== Schizosaccharomyces pombe Fe-S cluster assembly protein dre2 (dre2) ==

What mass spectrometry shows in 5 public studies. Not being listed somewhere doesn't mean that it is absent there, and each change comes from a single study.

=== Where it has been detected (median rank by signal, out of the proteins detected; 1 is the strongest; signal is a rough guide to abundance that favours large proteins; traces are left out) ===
cultured cells  rank 1000 of 2400 (4 studies, 610 to 1500)

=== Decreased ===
thiamine (3 h, slp1 repression) vs no thiamine (3 h), in fission yeast p41-nmt1:slp1 cells grown in EMM: 1.6x (n=4)
thiamine (5 h, slp1 repression) vs 0 h, in fission yeast p41-nmt1:slp1 cells grown in EMM: 1.6x (n=4)
thiamine (6 h, slp1 repression) vs 0 h, in fission yeast p41-nmt1:slp1 cells grown in EMM: 1.7x (n=4)
phosphate-free medium for 8 h vs before starvation, in Schizosaccharomyces pombe whole-cell lysates: 1.3x
phosphate-free medium for 12 h vs before starvation, in Schizosaccharomyces pombe whole-cell lysates: 1.4x
phosphate-free medium for 24 h vs before starvation, in Schizosaccharomyces pombe whole-cell lysates: 1.8x